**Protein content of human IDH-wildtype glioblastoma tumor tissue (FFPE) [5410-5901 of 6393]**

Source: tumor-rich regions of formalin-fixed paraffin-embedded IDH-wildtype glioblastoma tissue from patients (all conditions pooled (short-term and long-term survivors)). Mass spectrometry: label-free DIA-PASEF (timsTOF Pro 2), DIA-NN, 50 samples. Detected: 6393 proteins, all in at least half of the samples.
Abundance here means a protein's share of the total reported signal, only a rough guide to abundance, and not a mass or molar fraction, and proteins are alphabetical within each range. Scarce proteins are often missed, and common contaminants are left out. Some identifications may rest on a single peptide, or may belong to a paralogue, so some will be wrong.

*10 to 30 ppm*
* ABCA3 Phospholipid-transporting ATPase ABCA3
* ACPL2
* ADCK4
* AES
* AFAP1 Actin filament-associated protein 1
* ALG12 Dol-P-Man:Man(7)GlcNAc(2)-PP-Dol alpha-1,6-mannosyltransferase
* ALG3 Dol-P-Man:Man(5)GlcNAc(2)-PP-Dol alpha-1,3-mannosyltransferase
* AMACR Alpha-methylacyl-CoA racemase
* AMZ2 Archaemetzincin-2
* ANKRD13A Ankyrin repeat domain-containing protein 13A
* ANKRD17 Ankyrin repeat domain-containing protein 17
* ANKRD22 Ankyrin repeat domain-containing protein 22
* ANKZF1 tRNA endonuclease ANKZF1
* APBB2 Amyloid beta precursor protein binding family B member 2
* APC Adenomatous polyposis coli protein
* ARFGAP3 ADP-ribosylation factor GTPase-activating protein 3
* ARID2 AT-rich interactive domain-containing protein 2
* ARPP19 cAMP-regulated phosphoprotein 19
* ASB3 Ankyrin repeat and SOCS box protein 3
* ATG2A Autophagy-related protein 2 homolog A
* B3GALT6 Beta-1,3-galactosyltransferase 6
* B4GALT1 Beta-1,4-galactosyltransferase 1
* BCCIP BRCA2 and CDKN1A-interacting protein
* BCL7C B-cell CLL/lymphoma 7 protein family member C
* BCOR BCL-6 corepressor
* BET1L BET1-like protein
* BRD1 Bromodomain-containing protein 1
* BRSK1 Serine/threonine-protein kinase BRSK1
* BTBD11
* C19orf12 Protein C19orf12
* C3orf49 Putative uncharacterized protein C3orf49
* CADPS2 Calcium-dependent secretion activator 2
* CARD11 Caspase recruitment domain-containing protein 11
* CARNS1 Carnosine synthase 1
* CASP6 Caspase-6
* CASP9 Caspase-9
* CCDC134 Coiled-coil domain-containing protein 134
* CCDC25 Coiled-coil domain-containing protein 25
* CD300A CMRF35-like molecule 8
* CGNL1 Cingulin-like protein 1
* CHMP4A Charged multivesicular body protein 4a
* CHPF2 Chondroitin sulfate glucuronyltransferase
* CLIC2 Chloride intracellular channel protein 2
* CMTM4 CKLF-like MARVEL transmembrane domain-containing protein 4
* CNDP1 Beta-Ala-His dipeptidase
* CNOT4 CCR4-NOT transcription complex subunit 4
* COG7 Conserved oligomeric Golgi complex subunit 7
* COMMD10 COMM domain-containing protein 10
* COMMD8 COMM domain-containing protein 8
* COX7A1 Cytochrome c oxidase subunit 7A1, mitochondrial
* CPNE8 Copine-8
* CPS1 Carbamoyl-phosphate synthase [ammonia], mitochondrial
* CTSS Cathepsin S
* CTU1 Cytoplasmic tRNA 2-thiolation protein 1
* CWC27 Spliceosome-associated protein CWC27 homolog
* CYP1B1 Cytochrome P450 1B1
* DCC Netrin receptor DCC
* DDX49 Probable ATP-dependent RNA helicase DDX49
* DDX59 Probable ATP-dependent RNA helicase DDX59
* DDX60 Probable ATP-dependent RNA helicase DDX60
* DENND6A Protein DENND6A
* DHX8 ATP-dependent RNA helicase DHX8
* DICER1 Endoribonuclease Dicer
* DIP2A Disco-interacting protein 2 homolog A
* DNAJC30 DnaJ homolog subfamily C member 30, mitochondrial
* DNMBP Dynamin-binding protein
* DPF3 Zinc finger protein DPF3
* DPH1 2-(3-amino-3-carboxypropyl)histidine synthase subunit 1
* DTD2 D-aminoacyl-tRNA deacylase 2
* DYRK1A Dual specificity tyrosine-phosphorylation-regulated kinase 1A
* EHBP1 EH domain-binding protein 1
* EPHB4 Ephrin type-B receptor 4
* EPN3 Epsin-3
* EXOSC8 Exosome complex component RRP43
* FAM177A1 Protein FAM177A1
* FAM84B
* FCHSD1 F-BAR and double SH3 domains protein 1
* FCN3 Ficolin-3
* FEZ2 Fasciculation and elongation protein zeta-2
* FGR Tyrosine-protein kinase Fgr
* FNDC3A Fibronectin type-III domain-containing protein 3A
* FOLH1 Glutamate carboxypeptidase 2
* GGA3 ADP-ribosylation factor-binding protein GGA3
* GINS3 DNA replication complex GINS protein PSF3
* GOLGA1 Golgin subfamily A member 1
* GPN1 GPN-loop GTPase 1
* GRAMD3
* GTF2E1 General transcription factor IIE subunit 1
* GTF2F2 General transcription factor IIF subunit 2
* GUF1 Translation factor GUF1, mitochondrial
* GXYLT1 Glucoside xylosyltransferase 1
* HEXIM1 Protein HEXIM1
* HLA-F HLA class I histocompatibility antigen, alpha chain F
* HLTF Helicase-like transcription factor
* HMG20A High mobility group protein 20A
* HPR Haptoglobin-related protein
* HSD17B7 3-keto-steroid reductase/17-beta-hydroxysteroid dehydrogenase 7
* HYI Putative hydroxypyruvate isomerase
* IFI44 Interferon-induced protein 44
* IFT81 Intraflagellar transport protein 81 homolog
* IGLL1 Immunoglobulin lambda-like polypeptide 1
* IGSF11 Immunoglobulin superfamily member 11
* INPP5A Inositol polyphosphate-5-phosphatase A
* INSR Insulin receptor
* IRF3 Interferon regulatory factor 3
* ITGA4 Integrin alpha-4
* ITPKC Inositol-trisphosphate 3-kinase C
* IVNS1ABP Influenza virus NS1A-binding protein
* JUN Transcription factor Jun
* KATNAL1 Katanin p60 ATPase-containing subunit A-like 1
* KCNA2 Potassium voltage-gated channel subfamily A member 2
* KCNMA1 Calcium-activated potassium channel subunit alpha-1
* KCTD21 BTB/POZ domain-containing protein KCTD21
* KLHL42 Kelch-like protein 42
* KLHL5 Kelch-like protein 5
* KRIT1 Krev interaction trapped protein 1
* LIPE Hormone-sensitive lipase
* LOXL3 Lysyl oxidase homolog 3
* LPCAT4 Lysophospholipid acyltransferase LPCAT4
* LRRC8C Volume-regulated anion channel subunit LRRC8C
* MAPK11 Mitogen-activated protein kinase 11
* MARK1 Serine/threonine-protein kinase MARK1
* MCEE Methylmalonyl-CoA epimerase, mitochondrial
* MKI67 Proliferation marker protein Ki-67
* MKRN2 E3 ubiquitin-protein ligase makorin-2
* MMAA Methylmalonic aciduria type A protein, mitochondrial
* MPHOSPH10 U3 small nucleolar ribonucleoprotein protein MPP10
* MPV17 Mitochondrial inner membrane protein Mpv17
* MRC1 Macrophage mannose receptor 1
* MRPL20 Large ribosomal subunit protein bL20m
* MRPL52 Large ribosomal subunit protein mL52
* MXRA5 Matrix-remodeling-associated protein 5
* MYCBP c-Myc-binding protein
* NAA40 N-alpha-acetyltransferase 40
* NAIP Baculoviral IAP repeat-containing protein 1
* NCAPG Condensin complex subunit 3
* NCOR2 Nuclear receptor corepressor 2
* NDEL1 Nuclear distribution protein nudE-like 1
* NDUFAF5 Arginine-hydroxylase NDUFAF5, mitochondrial
* NFATC2IP NFATC2-interacting protein
* NFIC Nuclear factor 1 C-type
* NME2 Nucleoside diphosphate kinase B
* NMNAT3 Nicotinamide/nicotinic acid mononucleotide adenylyltransferase 3
* NOL10 Nucleolar protein 10
* NOP16 Nucleolar protein 16
* NPAS3 Neuronal PAS domain-containing protein 3
* NPY Pro-neuropeptide Y
* NRXN1
* NSUN5 28S rRNA (cytosine-C(5))-methyltransferase
* NT5C3
* NUBPL Iron-sulfur cluster transfer protein NUBPL
* NUDT11 Diphosphoinositol polyphosphate phosphohydrolase 3-beta
* OBSL1 Obscurin-like protein 1
* OTUD4 OTU domain-containing protein 4
* OXSM 3-oxoacyl-[acyl-carrier-protein] synthase, mitochondrial
* PAPOLA Poly(A) polymerase alpha
* PARD3 Partitioning defective 3 homolog
* PCDH10 Protocadherin-10
* PCDH17 Protocadherin-17
* PCNXL3
* PDRG1 p53 and DNA damage-regulated protein 1
* PDZD8 PDZ domain-containing protein 8
* PET112
* PEX1 Peroxisomal ATPase PEX1
* PEX5L PEX5-related protein
* PHF14 PHD finger protein 14
* PHLPP1 PH domain leucine-rich repeat-containing protein phosphatase 1
* PIK3CA Phosphatidylinositol 4,5-bisphosphate 3-kinase catalytic subunit alpha isoform
* PLCL2 Inactive phospholipase C-like protein 2
* PLCXD3 PI-PLC X domain-containing protein 3
* PLEKHA7 Pleckstrin homology domain-containing family A member 7
* PLXNC1 Plexin-C1
* PNKD Probable thioesterase PNKD
* POLR2G DNA-directed RNA polymerase II subunit RPB7
* POLR2M
* PPAPDC2
* PPIP5K2 Inositol hexakisphosphate and diphosphoinositol-pentakisphosphate kinase 2
* PRCC Proline-rich protein PRCC
* PRG4 Proteoglycan 4
* PRKAB1 5'-AMP-activated protein kinase subunit beta-1
* PRMT6 Protein arginine N-methyltransferase 6
* PRR18 Proline-rich protein 18
* PTGS2 Prostaglandin G/H synthase 2
* PTPRN2 Receptor-type tyrosine-protein phosphatase N2
* PYCR1 Pyrroline-5-carboxylate reductase 1, mitochondrial
* PZP Pregnancy zone protein
* RAB3IP Rab-3A-interacting protein
* RAB43 Ras-related protein Rab-43
* RALGAPA2 Ral GTPase-activating protein subunit alpha-2
* RBKS Ribokinase
* RBM27 RNA-binding protein 27
* RBM47 RNA-binding protein 47
* RBPMS RNA-binding protein with multiple splicing
* RCCD1 RCC1 domain-containing protein 1
* RCOR3 REST corepressor 3
* REL Proto-oncogene c-Rel
* RFTN2 Raftlin-2
* RHBDD3 Rhomboid domain-containing protein 3
* RNF40 E3 ubiquitin-protein ligase BRE1B
* ROBO1 Roundabout homolog 1
* RPP38 Ribonuclease P protein subunit p38
* RRP1B Ribosomal RNA processing protein 1 homolog B
* RSF1 Remodeling and spacing factor 1
* SAMD1 Sterile alpha motif domain-containing protein 1
* SDK1 Protein sidekick-1
* SERPINB10 Serpin B10
* SERPINI1 Neuroserpin
* SEZ6L2 Seizure 6-like protein 2
* SH3BP5L SH3 domain-binding protein 5-like
* SHOC2 Leucine-rich repeat protein SHOC-2
* SLC30A3 Probable proton-coupled zinc antiporter SLC30A3
* SLC35E1 Solute carrier family 35 member E1
* SLC39A10 Zinc transporter ZIP10
* SLC4A10 Sodium-driven chloride bicarbonate exchanger
* SLC4A2 Anion exchange protein 2
* SNRPC U1 small nuclear ribonucleoprotein C
* SOAT1 Sterol O-acyltransferase 1
* SPAG1 Sperm-associated antigen 1
* SPG7 Mitochondrial inner membrane m-AAA protease component paraplegin
* SRD5A3 Polyprenal reductase
* ST3GAL6 Type 2 lactosamine alpha-2,3-sialyltransferase
* STK19
* STXBP5 Syntaxin-binding protein 5
* SUMF1 Formylglycine-generating enzyme
* SZRD1 SUZ RNA-binding domain-containing
* TAMM41 Phosphatidate cytidylyltransferase, mitochondrial
* TAPBPL Tapasin-related protein
* THUMPD1 THUMP domain-containing protein 1
* TIMM10B Mitochondrial import inner membrane translocase subunit Tim10 B
* TIMP2 Metalloproteinase inhibitor 2
* TMCO4 Transmembrane and coiled-coil domain-containing protein 4
* TMEM132E Transmembrane protein 132E
* TMEM163 Transmembrane protein 163
* TMEM237 Transmembrane protein 237
* TMEM245 Transmembrane protein 245
* TMF1 TATA element modulatory factor
* TMPPE Transmembrane protein with metallophosphoesterase domain
* TPRG1L Tumor protein p63-regulated gene 1-like protein
* TRIM24 Transcription intermediary factor 1-alpha
* TRMT61A tRNA (adenine(58)-N(1))-methyltransferase catalytic subunit TRMT61A
* TRUB1 Pseudouridylate synthase TRUB1
* TSR3 18S rRNA aminocarboxypropyltransferase
* TXLNB Beta-taxilin
* UHRF1 E3 ubiquitin-protein ligase UHRF1
* UHRF2 E3 ubiquitin-protein ligase UHRF2
* UPF3B Regulator of nonsense transcripts 3B
* UQCC
* URB1 Nucleolar pre-ribosomal-associated protein 1
* USP13 Ubiquitin carboxyl-terminal hydrolase 13
* WDFY4 WD repeat- and FYVE domain-containing protein 4
* WDR34
* WDR5 WD repeat-containing protein 5
* WDR59 GATOR2 complex protein WDR59
* XYLB Xylulose kinase
* YIPF6 Protein YIPF6
* YPEL5 Protein yippee-like 5
* ZC3H11A Zinc finger CCCH domain-containing protein 11A
* ZDHHC5 Palmitoyltransferase ZDHHC5
* ZFP36L2 mRNA decay activator protein ZFP36L2
* ZFP91 E3 ubiquitin-protein ligase ZFP91
* ZFYVE21 Zinc finger FYVE domain-containing protein 21
* ZNF598 E3 ubiquitin-protein ligase ZNF598

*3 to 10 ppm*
* ACAN Aggrecan core protein
* AKAP10 A-kinase anchor protein 10, mitochondrial
* ALS2 Alsin
* ANAPC1 Anaphase-promoting complex subunit 1
* ANAPC2 Anaphase-promoting complex subunit 2
* ANKRD28 Serine/threonine-protein phosphatase 6 regulatory ankyrin repeat subunit A
* AP5Z1 AP-5 complex subunit zeta-1
* APIP Methylthioribulose-1-phosphate dehydratase
* APOOL MICOS complex subunit MIC27
* ARHGAP30 Rho GTPase-activating protein 30
* ARL6IP1 ADP-ribosylation factor-like protein 6-interacting protein 1
* ARMCX1 Armadillo repeat-containing X-linked protein 1
* ARRDC1 Arrestin domain-containing protein 1
* ARSB Arylsulfatase B
* ATP11C Phospholipid-transporting ATPase IG
* ATPIF1
* ATXN3 Ataxin-3
* ATXN7L3B Ataxin-7-like protein 3B
* AXL Tyrosine-protein kinase receptor UFO
* B3GALTL
* BBS5 BBSome complex member BBS5
* BBS7 BBSome complex member BBS7
* BPTF Nucleosome-remodeling factor subunit BPTF
* BRSK2 Serine/threonine-protein kinase BRSK2
* BTD Biotinidase
* BTN2A1 Butyrophilin subfamily 2 member A1
* C10orf32
* C12orf29
* C16orf55
* C18orf8
* C1orf95
* C21orf2
* C6orf120 UPF0669 protein C6orf120
* CAMKV CaM kinase-like vesicle-associated protein
* CARD8 Caspase recruitment domain-containing protein 8
* CCDC43 Coiled-coil domain-containing protein 43
* CCDC80 Coiled-coil domain-containing protein 80
* CCDC90A
* CDC27 Cell division cycle protein 27 homolog
* CDC37L1 Hsp90 co-chaperone Cdc37-like 1
* CDH20 Cadherin-20
* CDKN2AIP CDKN2A-interacting protein
* CENPC1
* CHD1L Chromodomain-helicase-DNA-binding protein 1-like
* CHMP4C Charged multivesicular body protein 4c
* CLCN2 Chloride channel protein 2
* CLEC3B Tetranectin
* CLYBL Citramalyl-CoA lyase, mitochondrial
* CMTM5 CKLF-like MARVEL transmembrane domain-containing protein 5
* CMTM6 CKLF-like MARVEL transmembrane domain-containing protein 6
* CNTFR Ciliary neurotrophic factor receptor subunit alpha
* CRLF3 Cytokine receptor-like factor 3
* CTNNAL1 Alpha-catulin
* CTSH Pro-cathepsin H
* CTU2 Cytoplasmic tRNA 2-thiolation protein 2
* DAXX Death domain-associated protein 6
* DCP1A mRNA-decapping enzyme 1A
* DDB2 DNA damage-binding protein 2
* DDX19B ATP-dependent RNA helicase DDX19B
* DDX54 ATP-dependent RNA helicase DDX54
* DENND5A DENN domain-containing protein 5A
* DHFR Dihydrofolate reductase
* DHX40 Probable ATP-dependent RNA helicase DHX40
* DPH5 Diphthine methyl ester synthase
* DPP10 Inactive dipeptidyl peptidase 10
* ECHDC2 Enoyl-CoA hydratase domain-containing protein 2, mitochondrial
* EFR3A Protein EFR3 homolog A
* ELAC1 Zinc phosphodiesterase ELAC protein 1
* EMC10 ER membrane protein complex subunit 10
* ENDOG Endonuclease G, mitochondrial
* ESAM Endothelial cell-selective adhesion molecule
* EXT2 Exostosin-2
* FAM107B Protein FAM107B
* FAM136A Protein FAM136A
* FAM167A Protein FAM167A
* FAM63B
* FBXL22 F-box and leucine-rich protein 22
* FKBP7 Peptidyl-prolyl cis-trans isomerase FKBP7
* FNTB Protein farnesyltransferase subunit beta
* FREM2 FRAS1-related extracellular matrix protein 2
* FRY Protein furry homolog
* GDPGP1 GDP-D-glucose phosphorylase 1
* GEMIN8 Gem-associated protein 8
* GIGYF1 GRB10-interacting GYF protein 1
* GK Glycerol kinase
* GLCCI1 Glucocorticoid-induced transcript 1 protein
* GON7 EKC/KEOPS complex subunit GON7
* GPATCH11 G patch domain-containing protein 11
* GPX8 Probable glutathione peroxidase 8
* GRIA1 Glutamate receptor 1
* GRM5 Metabotropic glutamate receptor 5
* GYPC Glycophorin-C
* HAUS5 HAUS augmin-like complex subunit 5
* HDAC7 Histone deacetylase 7
* HDDC3 Guanosine-3',5'-bis(diphosphate) 3'-pyrophosphohydrolase MESH1
* HLA-E HLA class I histocompatibility antigen, alpha chain E
* INPP5K Inositol polyphosphate 5-phosphatase K
* INTS6 Integrator complex subunit 6
* INTS7 Integrator complex subunit 7
* IPO13 Importin-13
* ITPKA Inositol-trisphosphate 3-kinase A
* KCNJ10 ATP-sensitive inward rectifier potassium channel 10
* KCTD7 BTB/POZ domain-containing protein KCTD7
* KIF21B Kinesin-like protein KIF21B
* KNDC1 Kinase non-catalytic C-lobe domain-containing protein 1
* LANCL3 LanC-like protein 3
* LCAT Phosphatidylcholine-sterol acyltransferase
* LEMD3 Inner nuclear membrane protein Man1
* LRCH1 Leucine-rich repeat and calponin homology domain-containing protein 1
* LRP1B Low-density lipoprotein receptor-related protein 1B
* MAP4K5 Mitogen-activated protein kinase kinase kinase kinase 5
* MAPKAP1 Target of rapamycin complex 2 subunit MAPKAP1
* MASP1 Mannan-binding lectin serine protease 1
* MED16 Mediator of RNA polymerase II transcription subunit 16
* MED4 Mediator of RNA polymerase II transcription subunit 4
* METTL1 tRNA (guanine-N(7)-)-methyltransferase
* METTL14 N(6)-adenosine-methyltransferase non-catalytic subunit METTL14
* MLL
* MORF4L2 Mortality factor 4-like protein 2
* MRPL34 Large ribosomal subunit protein bL34m
* MSMO1 Methylsterol monooxygenase 1
* MSR1 Macrophage scavenger receptor types I and II
* MTA3 Metastasis-associated protein MTA3
* MXRA8 Matrix remodeling-associated protein 8
* N4BP2L1 NEDD4-binding protein 2-like 1
* NAP1L5 Nucleosome assembly protein 1-like 5
* NCAPH Condensin complex subunit 2
* NEDD4 E3 ubiquitin-protein ligase NEDD4
* NEIL2 Endonuclease 8-like 2
* NFYA Nuclear transcription factor Y subunit alpha
* NMNAT1 Nicotinamide/nicotinic acid mononucleotide adenylyltransferase 1
* NOC3L Nucleolar complex protein 3 homolog
* NOL8 Nucleolar protein 8
* NR2C2 Nuclear receptor subfamily 2 group C member 2
* NRXN2
* NTHL1 Endonuclease III-like protein 1
* PACSIN3 Protein kinase C and casein kinase substrate in neurons protein 3
* PCBP4 Poly(rC)-binding protein 4
* PDE1B Dual specificity calcium/calmodulin-dependent 3',5'-cyclic nucleotide phosphodiesterase 1B
* PECR Peroxisomal trans-2-enoyl-CoA reductase
* PHF6 PHD finger protein 6
* PIK3C2B Phosphatidylinositol 4-phosphate 3-kinase C2 domain-containing subunit beta
* PLCB2 1-phosphatidylinositol 4,5-bisphosphate phosphodiesterase beta-2
* PLCL1 Inactive phospholipase C-like protein 1
* PMM1 Phosphomannomutase 1
* PMS2 Mismatch repair endonuclease PMS2
* POMT2 Protein O-mannosyl-transferase 2
* PPCDC Phosphopantothenoylcysteine decarboxylase
* PPP1R16A Protein phosphatase 1 regulatory subunit 16A
* PPP1R3G Protein phosphatase 1 regulatory subunit 3G
* PPP3R1 Calcineurin subunit B type 1
* PRRT1 Proline-rich transmembrane protein 1
* PSRC1 Proline/serine-rich coiled-coil protein 1
* PTPRK Receptor-type tyrosine-protein phosphatase kappa
* PTRH1 Peptidyl-tRNA hydrolase
* QPCT Glutaminyl-peptide cyclotransferase
* QTRTD1
* RAB33A Ras-related protein Rab-33A
* RARS2 Probable arginine--tRNA ligase, mitochondrial
* RBM34 RNA-binding protein 34
* RFC1 Replication factor C subunit 1
* RHBDD2 Rhomboid domain-containing protein 2
* RHBDF1 Inactive rhomboid protein 1
* RNF114 E3 ubiquitin-protein ligase RNF114
* RNF121 E3 ubiquitin ligase RNF121
* RPS6KC1 Ribosomal protein S6 kinase delta-1
* RRP8 Ribosomal RNA-processing protein 8
* RSRC1 Serine/Arginine-related protein 53
* RTFDC1
* RTKN Rhotekin
* SAMD4A Protein Smaug homolog 1
* SARDH Sarcosine dehydrogenase, mitochondrial
* SASH1 SAM and SH3 domain-containing protein 1
* SCARA3 Scavenger receptor class A member 3
* SCARB1 Scavenger receptor class B member 1
* SERPINA7 Thyroxine-binding globulin
* SESTD1 SEC14 domain and spectrin repeat-containing protein 1
* SETMAR Histone-lysine N-methyltransferase SETMAR
* SFT2D3 Vesicle transport protein SFT2C
* SGCE Epsilon-sarcoglycan
* SH2B2 SH2B adapter protein 2
* SIDT2 SID1 transmembrane family member 2
* SIGLEC1 Sialoadhesin
* SLC15A4 Solute carrier family 15 member 4
* SLC17A5 Sialin
* SLC18B1 MFS-type transporter SLC18B1
* SLC25A23 Mitochondrial adenyl nucleotide antiporter SLC25A23
* SLC25A35 Solute carrier family 25 member 35
* SLC25A40 Mitochondrial glutathione transporter SLC25A40
* SLC26A2 Sulfate transporter
* SLC35F6 Solute carrier family 35 member F6
* SLC38A10 Solute carrier family 38 member 10
* SMG6 Telomerase-binding protein EST1A
* SNX29 Sorting nexin-29
* SOWAHC Ankyrin repeat domain-containing protein SOWAHC
* SOX9 Transcription factor SOX-9
* SS18 Protein SSXT
* STAT5A Signal transducer and activator of transcription 5A
* STK3 Serine/threonine-protein kinase 3
* STK32C Serine/threonine-protein kinase 32C
* STK39 STE20/SPS1-related proline-alanine-rich protein kinase
* SUSD2 Sushi domain-containing protein 2
* SYNRG Synergin gamma
* SYVN1 E3 ubiquitin-protein ligase synoviolin
* SZT2 KICSTOR complex protein SZT2
* TATDN3 Deoxyribonuclease TATDN3
* TBPL1 TATA box-binding protein-like 1
* TECPR1 Tectonin beta-propeller repeat-containing protein 1
* TESC Calcineurin B homologous protein 3
* TFE3 Transcription factor E3
* TMEM120A Transmembrane protein 120A
* TOMM7 Mitochondrial import receptor subunit TOM7 homolog
* TPCN1 Two pore channel protein 1
* TUBGCP4 Gamma-tubulin complex component 4
* TXNIP Thioredoxin-interacting protein
* UACA Uveal autoantigen with coiled-coil domains and ankyrin repeats
* UBAP1 Ubiquitin-associated protein 1
* UCKL1 Uridine-cytidine kinase-like 1
* UNG Uracil-DNA glycosylase
* UTP14A U3 small nucleolar RNA-associated protein 14 homolog A
* VAMP1 Vesicle-associated membrane protein 1
* VARS2 Valine--tRNA ligase, mitochondrial
* WDR45 WD repeat domain phosphoinositide-interacting protein 4
* WNK2 Serine/threonine-protein kinase WNK2
* YEATS2 YEATS domain-containing protein 2
* ZC3HAV1L Zinc finger CCCH-type antiviral protein 1-like
* ZER1 Protein zer-1 homolog
* ZFYVE16 Zinc finger FYVE domain-containing protein 16
* ZGPAT Zinc finger CCCH-type with G patch domain-containing protein
* ZMYND8 MYND-type zinc finger-containing chromatin reader ZMYND8